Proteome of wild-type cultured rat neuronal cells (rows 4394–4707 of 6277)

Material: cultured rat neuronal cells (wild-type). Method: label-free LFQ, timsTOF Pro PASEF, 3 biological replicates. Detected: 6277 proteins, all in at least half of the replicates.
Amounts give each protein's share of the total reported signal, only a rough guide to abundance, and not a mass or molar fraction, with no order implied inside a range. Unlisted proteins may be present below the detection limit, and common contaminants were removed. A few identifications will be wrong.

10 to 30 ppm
  A0A0U1RRV0
  A0A1W2Q6I3
  Abcb10
  Abhd5
  Actr6
  Adap1
  Adgrl1
  Akap10
  Akap13
  Akap8l
  Akt3
  Alg3
  Angpt2
  Ankh
  Ankle2
  Ankrd44
  Ankrd46
  Anln
  Ano8
  Ap5z1
  Apba1
  Apba3
  Apc
  Arhgef12
  Arnt2
  As3mt
  Ascl3
  Asun
  Atg101
  Atp11a
  Atp11b
  Atr
  B3glct
  Bcr
  Bex1
  Bloc1s4
  Brd2
  C3h9orf78
  C7h8orf33
  Cars2
  Ccdc12
  Ccdc137
  Ccdc149
  Ccny
  Cdk5rap3
  Cdon
  Cers6
  Cfap36
  Cic
  Cln5
  Commd5
  Coq9
  Cox5b
  Cpeb2
  Cpeb4
  Csnk1e
  Ctbs
  Cwf19l2
  Cyp27a1
  Dda1
  Ddhd1
  Ddx50
  Dennd4a
  Dennd5a
  Dhtkd1
  Dhx38
  Dido1
  Dip2c
  Dnajb2
  Dnajc4
  Dpf2
  Dym
  Dyrk1a
  Eef2k
  Emilin1
  Epn3
  F8a1
  Fads1
  Fam114a1
  Fam118b
  Fam32a
  Ferry3
  Fig4
  Filip1l
  Fosl2
  Fpgt
  Frrs1
  Gabarapl1
  Galnt7
  Gdap2
  Gdf15
  Gemin4
  Ggct
  Ggcx
  Gigyf1
  Gins3
  Gipc3
  Glyr1
  Gnl3l
  Gpcpd1
  Gpn1
  Gpr108
  Gspt2
  Gstm2
  Gtf2h2
  Gtf3c3
  Hdac3
  Hdhd5
  Herc1
  Hltf
  Hmgn1
  Hmmr
  Iba57
  Ifnar1
  Impa2
  Inpp5f
  Inpp5k
  Inppl1
  Ints1
  Ints4
  Ireb2
  Kcnab2
  Kcnk6
  Kctd8
  Kif22
  Klhl22
  Kntc1
  Lgals9/Lgals5
  Lig1
  Lima1
  LOC102546572
  LOC361985
  LOC689959
  Lrch1
  Lrrc45
  Maea
  Maip1
  Map3k3
  Mast1
  Mbd2
  Mcat
  Mdp1
  Med27
  Med4
  Mettl27
  Mfap3
  Mgll
  Mgrn1
  Mphosph10
  Mpp1
  Mrps31
  Msi1
  Mthfd2
  Myo18a
  Myt1
  Mzt2b
  Naa30
  Nacc1
  Naglu
  Ncapg
  Ncoa1
  Ncs1
  Ndfip2
  Nedd1
  Nemf
  Neu1
  Nfat5
  Nfix
  Nhlrc3
  Nmes1
  Noct
  Nol9
  Nom1
  Npw
  Nsmce1
  Nsrp1
  Nt5dc1
  Ntn1
  Nudcd2
  Nup210
  Otud7b
  P2rx4
  Pak4
  Pank4
  Patz1
  Pcdhb2
  Pcgf5
  Pcif1
  Pde8a
  Pex1
  Pex6
  Pfdn5
  Phf21a
  Phf6
  Pigg
  Pla2g15
  Plekhb2
  Pold3
  Pomk
  Ppan
  Ppat
  Ppcs
  Ppip5k2
  Ppp1r37
  Prkar1b
  Prorp
  Prpf18
  Prr36
  Ptdss1
  Ptpn2
  Ptprm
  Pus10
  Survival motor neuron protein (Q2KP10)
  R3hdm1
  Rab28
  Rabepk
  Rad17
  Ranbp10
  Rbbp9
  Rbck1
  Rbm5
  Rcan3
  Reps1
  Rgl2
  Rnf170
  Rpp25
  Rps6kb1
  Rragd
  Rrm2b
  Rrp1
  Rtf2
  Sap30bp
  Sars2
  Scai
  Selenoo
  Sh3bp5l
  Shc1
  Sin3b
  Sipa1l3
  Sirt1
  Slc1a5
  Slc25a19
  Slc25a25
  Slc25a30
  Slc25a32
  Slc26a2
  Slc30a9
  Slc35c1
  Slc4a1ap
  Slmap
  Smarca2
  Smarcb1
  Smg8
  Smyd3
  Socs2
  Son
  Sp110
  Sphk2
  Ssbp3
  Stambpl1
  Sugp1
  Syt17
  Tacc3
  Taok2
  Taz
  Tbc1d20
  Tbc1d4
  Tbx3
  Tctn2
  Tes
  Tfb1m
  Tfcp2
  Them6
  Thtpa
  Tmbim6
  Tmem177
  Tmem209
  Tmem254
  Tmem259
  Tmem59
  Tmsb10
  Top3b
  Trim21
  Trmt1l
  Trmt5
  Tsc22d4
  Tsfm
  Ttc5
  Ttc8
  Ttf2
  Tut4
  Txn2
  Ube2l6
  Ubl3
  Ubr2
  Ubr5
  Urb2
  Usp20
  Usp25
  Usp32
  Vps8
  Vsig10
  Vwa5b2
  Wars2
  Wasf1
  Wdr54
  Wdr81
  Wdr83
  Xrcc4
  Ybx2
  Zfp91
  Zfyve27
  Zmym3
  Zyg11b